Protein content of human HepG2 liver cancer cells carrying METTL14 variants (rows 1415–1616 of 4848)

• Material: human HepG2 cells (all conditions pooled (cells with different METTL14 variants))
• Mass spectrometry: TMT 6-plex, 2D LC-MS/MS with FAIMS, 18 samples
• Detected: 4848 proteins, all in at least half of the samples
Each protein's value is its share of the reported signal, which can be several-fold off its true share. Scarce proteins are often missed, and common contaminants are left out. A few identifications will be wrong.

| Gene name | Description | Amount (ppm) |
| --- | --- | --- |
| SLC4A1AP | Kanadaptin | 68 |
| METTL14 | N(6)-adenosine-methyltransferase non-catalytic subunit METTL14 | 68 |
| STAM | Signal transducing adapter molecule 1 | 68 |
| PRKCD | Protein kinase C delta type | 68 |
| XPOT | Exportin-T | 68 |
| DIS3L2 | DIS3-like exonuclease 2 | 68 |
| ALAD | Delta-aminolevulinic acid dehydratase | 68 |
| LRP1 | Prolow-density lipoprotein receptor-related protein 1 | 68 |
| MRPL37 | Large ribosomal subunit protein mL37 | 67 |
| EIF4E | Eukaryotic translation initiation factor 4E | 67 |
| GOPC | Golgi-associated PDZ and coiled-coil motif-containing protein | 67 |
| MRPS31 | Small ribosomal subunit protein mS31 | 67 |
| NUDT4 | Diphosphoinositol polyphosphate phosphohydrolase 2 | 67 |
| HK2 | Hexokinase-2 | 67 |
| DCAF11 | DDB1- and CUL4-associated factor 11 | 67 |
| NOP56 | Nucleolar protein 56 | 67 |
| ARL6IP1 | ADP-ribosylation factor-like protein 6-interacting protein 1 | 67 |
| LARP1 | La-related protein 1 | 67 |
| DYNLRB1/DYNLRB2 | Dynein light chain roadblock-type 1 | 67 |
| CCAR1 | Cell division cycle and apoptosis regulator protein 1 | 66 |
| SUMO2 | Small ubiquitin-related modifier 2 | 66 |
| PPP2R2A | Serine/threonine-protein phosphatase 2A 55 kDa regulatory subunit B alpha isoform | 66 |
| CLNS1A | Methylosome subunit pICln | 66 |
| VAV2 | Guanine nucleotide exchange factor VAV2 | 66 |
| HP/HPR | Haptoglobin | 66 |
| RBM25 | RNA-binding protein 25 | 66 |
| TMED2 | Transmembrane emp24 domain-containing protein 2 | 66 |
| CETN2 | Centrin-2 | 66 |
| TRIM33 | E3 ubiquitin-protein ligase TRIM33 | 66 |
| BPHL | Serine hydrolase BPHL | 66 |
| HACD3 | Very-long-chain (3R)-3-hydroxyacyl-CoA dehydratase 3 | 66 |
| COX5B | Cytochrome c oxidase subunit 5B, mitochondrial | 66 |
| ELAVL1 | ELAV-like protein 1 | 66 |
| USP11 | Ubiquitin carboxyl-terminal hydrolase 11 | 66 |
| PHF5A | PHD finger-like domain-containing protein 5A | 66 |
| MYL12A/MYL12B/MYL9 | Myosin regulatory light chain 12A | 65 |
| GCDH | Glutaryl-CoA dehydrogenase, mitochondrial | 65 |
| MRPL45 | Large ribosomal subunit protein mL45 | 65 |
| GSDME | Gasdermin-E | 65 |
| GNA13 | Guanine nucleotide-binding protein subunit alpha-13 | 65 |
| MAIP1 | m-AAA protease-interacting protein 1, mitochondrial | 65 |
| CHCHD2/CHCHD2P9 | Coiled-coil-helix-coiled-coil-helix domain-containing protein 2 | 65 |
| NUP153 | Nuclear pore complex protein Nup153 | 65 |
| PAPOLA | Poly(A) polymerase alpha | 65 |
| TNPO3 | Transportin-3 | 65 |
| KTN1 | Kinectin | 65 |
| PDHX | Pyruvate dehydrogenase protein X component, mitochondrial | 65 |
| CLTB | Clathrin light chain B | 65 |
| ARF5 | ADP-ribosylation factor 5 | 65 |
| PPP6C | Serine/threonine-protein phosphatase 6 catalytic subunit | 64 |
| MRPS34 | Small ribosomal subunit protein mS34 | 64 |
| GLRX5 | Glutaredoxin-related protein 5, mitochondrial | 64 |
| PPIL3 | Peptidyl-prolyl cis-trans isomerase-like 3 | 64 |
| MMS19 | MMS19 nucleotide excision repair protein homolog | 64 |
| PITRM1 | Presequence protease, mitochondrial | 64 |
| TBRG4 | FAST kinase domain-containing protein 4 | 64 |
| SF3B6 | Splicing factor 3B subunit 6 | 64 |
| ARFGAP2 | ADP-ribosylation factor GTPase-activating protein 2 | 64 |
| NUDT21 | Cleavage and polyadenylation specificity factor subunit 5 | 64 |
| HS1BP3 | HCLS1-binding protein 3 | 64 |
| WDFY1 | WD repeat and FYVE domain-containing protein 1 | 64 |
| SEC24A | Protein transport protein Sec24A | 64 |
| M6PR | Cation-dependent mannose-6-phosphate receptor | 64 |
| EARS2 | Nondiscriminating glutamyl-tRNA synthetase EARS2, mitochondrial | 64 |
| SEPTIN2 | Septin-2 | 63 |
| UBA3 | NEDD8-activating enzyme E1 catalytic subunit | 63 |
| MRPL19 | Large ribosomal subunit protein bL19m | 63 |
| NDUFAF2 | NADH dehydrogenase [ubiquinone] 1 alpha subcomplex assembly factor 2 | 63 |
| GFUS | GDP-L-fucose synthase | 63 |
| TRNT1 | CCA tRNA nucleotidyltransferase 1, mitochondrial | 63 |
| EPS15L1 | Epidermal growth factor receptor substrate 15-like 1 | 63 |
| LYPLA1 | Acyl-protein thioesterase 1 | 63 |
| PGP | Glycerol-3-phosphate phosphatase | 63 |
| PAFAH1B2 | Platelet-activating factor acetylhydrolase IB subunit alpha2 | 63 |
| ELP3 | Elongator complex protein 3 | 63 |
| CNOT1 | CCR4-NOT transcription complex subunit 1 | 63 |
| GBE1 | 1,4-alpha-glucan-branching enzyme | 63 |
| TRMT10C | tRNA methyltransferase 10 homolog C | 62 |
| NADK2 | NAD kinase 2, mitochondrial | 62 |
| GNPNAT1 | Glucosamine 6-phosphate N-acetyltransferase | 62 |
| MSI2 | RNA-binding protein Musashi homolog 2 | 62 |
| COG4 | Conserved oligomeric Golgi complex subunit 4 | 62 |
| MRPL39 | Large ribosomal subunit protein mL39 | 62 |
| NOMO2 | BOS complex subunit NOMO2 | 62 |
| ATP5MF | ATP synthase F(0) complex subunit f, mitochondrial | 62 |
| ABCC2 | ATP-binding cassette sub-family C member 2 | 62 |
| VWA8 | von Willebrand factor A domain-containing protein 8 | 62 |
| MAP2K1 | Dual specificity mitogen-activated protein kinase kinase 1 | 62 |
| QKI | KH domain-containing RNA-binding protein QKI | 62 |
| IWS1 | Protein IWS1 homolog | 62 |
| ITGAV | Integrin alpha-V | 61 |
| ATP2B1 | Plasma membrane calcium-transporting ATPase 1 | 61 |
| NEK9 | Serine/threonine-protein kinase Nek9 | 61 |
| SEPTIN9 | Septin-9 | 61 |
| SLC25A13 | Electrogenic aspartate/glutamate antiporter SLC25A13, mitochondrial | 61 |
| HNRNPUL2 | Heterogeneous nuclear ribonucleoprotein U-like protein 2 | 61 |
| AKAP1 | A-kinase anchor protein 1, mitochondrial | 61 |
| MRPS15 | Small ribosomal subunit protein uS15m | 61 |
| ILVBL | 2-hydroxyacyl-CoA lyase 2 | 61 |
| GDI1 | Rab GDP dissociation inhibitor alpha | 61 |
| YKT6 | Synaptobrevin homolog YKT6 | 61 |
| CCS | Copper chaperone for superoxide dismutase | 60 |
| ARSB | Arylsulfatase B | 60 |
| PPME1 | Protein phosphatase methylesterase 1 | 60 |
| METTL3 | N(6)-adenosine-methyltransferase catalytic subunit METTL3 | 60 |
| PFDN1 | Prefoldin subunit 1 | 60 |
| DRAP1 | Dr1-associated corepressor | 60 |
| TUBB2A | Tubulin beta-2A chain | 60 |
| SNX3 | Sorting nexin-3 | 60 |
| DHX30 | ATP-dependent RNA helicase DHX30 | 60 |
| HEXIM1 | Protein HEXIM1 | 60 |
| PLAA | Phospholipase A-2-activating protein | 60 |
| DHX38 | Pre-mRNA-splicing factor ATP-dependent RNA helicase PRP16 | 60 |
| MRPL3 | Large ribosomal subunit protein uL3m | 60 |
| FN3KRP | Ketosamine-3-kinase | 60 |
| GNA11 | Guanine nucleotide-binding protein subunit alpha-11 | 60 |
| LZIC | Protein LZIC | 60 |
| LIPA | Lysosomal acid lipase/cholesteryl ester hydrolase | 60 |
| KYNU | Kynureninase | 60 |
| SH3BGRL2 | SH3 domain-binding glutamic acid-rich-like protein 2 | 59 |
| DCK | Deoxycytidine kinase | 59 |
| ADD1 | Alpha-adducin | 59 |
| EPHX2 | Bifunctional epoxide hydrolase 2 | 59 |
| ACOT9 | Acyl-coenzyme A thioesterase 9, mitochondrial | 59 |
| UBXN7 | UBX domain-containing protein 7 | 59 |
| GBF1 | Golgi-specific brefeldin A-resistance guanine nucleotide exchange factor 1 | 59 |
| DYNC1LI2 | Cytoplasmic dynein 1 light intermediate chain 2 | 59 |
| PTRHD1 | Putative peptidyl-tRNA hydrolase PTRHD1 | 59 |
| RHOC | Rho-related GTP-binding protein RhoC | 59 |
| HTATSF1 | 17S U2 SnRNP complex component HTATSF1 | 59 |
| CDH2 | Cadherin-2 | 59 |
| HSD17B11 | Estradiol 17-beta-dehydrogenase 11 | 58 |
| UBQLN1 | Ubiquilin-1 | 58 |
| UFD1 | Ubiquitin recognition factor in ER-associated degradation protein 1 | 58 |
| JMJD6 | Bifunctional arginine demethylase and lysyl-hydroxylase JMJD6 | 58 |
| CUL2 | Cullin-2 | 58 |
| SEC16A | Protein transport protein Sec16A | 58 |
| MTHFD2 | Bifunctional methylenetetrahydrofolate dehydrogenase/cyclohydrolase, mitochondrial | 58 |
| MAPK15 | Mitogen-activated protein kinase 15 | 58 |
| PPP3CA | Protein phosphatase 3 catalytic subunit alpha | 58 |
| MCMBP | Mini-chromosome maintenance complex-binding protein | 58 |
| ARRB1 | Beta-arrestin-1 | 58 |
| COA6 | Cytochrome c oxidase assembly factor 6 homolog | 58 |
| NDRG3 | Protein NDRG3 | 58 |
| CARS1 | Cysteine--tRNA ligase, cytoplasmic | 58 |
| ANKFY1 | Rabankyrin-5 | 58 |
| FAU | Ubiquitin-like FUBI-ribosomal protein eS30 fusion protein | 58 |
| GOLPH3 | Golgi phosphoprotein 3 | 58 |
| KHK | Ketohexokinase | 57 |
| HINT2 | Adenosine 5'-monophosphoramidase HINT2 | 57 |
| DECR1 | 2,4-dienoyl-CoA reductase [(3E)-enoyl-CoA-producing], mitochondrial | 57 |
| PAAF1 | Proteasomal ATPase-associated factor 1 | 57 |
| MAT2B | Methionine adenosyltransferase 2 subunit beta | 57 |
| MRPS28 | Small ribosomal subunit protein bS1m | 56 |
| FEN1 | Flap endonuclease 1 | 56 |
| TMEM43 | Transmembrane protein 43 | 56 |
| CNPY3 | Protein canopy homolog 3 | 56 |
| MRPL44 | Large ribosomal subunit protein mL44 | 56 |
| NAA50 | N-alpha-acetyltransferase 50 | 56 |
| SLC25A6 | ADP/ATP translocase 3 | 56 |
| ARHGEF1 | Rho guanine nucleotide exchange factor 1 | 56 |
| NUDCD1 | NudC domain-containing protein 1 | 56 |
| MIA2 | Melanoma inhibitory activity protein 2 | 56 |
| ILKAP | Integrin-linked kinase-associated serine/threonine phosphatase 2C | 55 |
| NUP107 | Nuclear pore complex protein Nup107 | 55 |
| RAP1GDS1 | Rap1 GTPase-GDP dissociation stimulator 1 | 55 |
| NUP54 | Nucleoporin p54 | 55 |
| PAFAH1B3 | Platelet-activating factor acetylhydrolase IB subunit alpha1 | 55 |
| SF1 | Splicing factor 1 | 55 |
| KHDRBS1 | KH domain-containing, RNA-binding, signal transduction-associated protein 1 | 55 |
| COBLL1 | Cordon-bleu protein-like 1 | 55 |
| PHB2 | Prohibitin-2 | 55 |
| LMO7 | LIM domain only protein 7 | 55 |
| MAD2L1 | Mitotic spindle assembly checkpoint protein MAD2A | 55 |
| DYNLL2 | Dynein light chain 2, cytoplasmic | 55 |
| XPNPEP1 | Xaa-Pro aminopeptidase 1 | 55 |
| SPTLC1 | Serine palmitoyltransferase 1 | 55 |
| FASTKD5 | FAST kinase domain-containing protein 5, mitochondrial | 55 |
| LACTB2 | Endoribonuclease LACTB2 | 54 |
| GPD1L | Glycerol-3-phosphate dehydrogenase 1-like protein | 54 |
| ITGA2 | Integrin alpha-2 | 54 |
| MRPL28 | Large ribosomal subunit protein bL28m | 54 |
| FASTKD2 | FAST kinase domain-containing protein 2, mitochondrial | 54 |
| GNG5 | Guanine nucleotide-binding protein G(I)/G(S)/G(O) subunit gamma-5 | 54 |
| SRSF11 | Serine/arginine-rich splicing factor 11 | 54 |
| PRKACA | cAMP-dependent protein kinase catalytic subunit alpha | 54 |
| NUDCD2 | NudC domain-containing protein 2 | 54 |
| ATP6V1E1 | V-type proton ATPase subunit E 1 | 54 |
| EHHADH | Peroxisomal bifunctional enzyme | 54 |
| PKLR | Pyruvate kinase PKLR | 54 |
| SCO1 | Protein SCO1 homolog, mitochondrial | 54 |
| FAM169A | Soluble lamin-associated protein of 75 kDa | 54 |
| CRNKL1 | Crooked neck-like protein 1 | 54 |
| UFL1 | E3 UFM1-protein ligase 1 | 53 |
| HDAC1 | Histone deacetylase 1 | 53 |
| NDUFS1 | NADH-ubiquinone oxidoreductase 75 kDa subunit, mitochondrial | 53 |
| RGN | Regucalcin | 53 |
| CFDP1 | Craniofacial development protein 1 | 53 |
| PUS1 | Pseudouridylate synthase 1 homolog | 53 |
| RPS4Y1 | Small ribosomal subunit protein eS4, Y isoform 1 | 53 |
| TXN2 | Thioredoxin, mitochondrial | 53 |
| VDAC1 | Non-selective voltage-gated ion channel VDAC1 | 52 |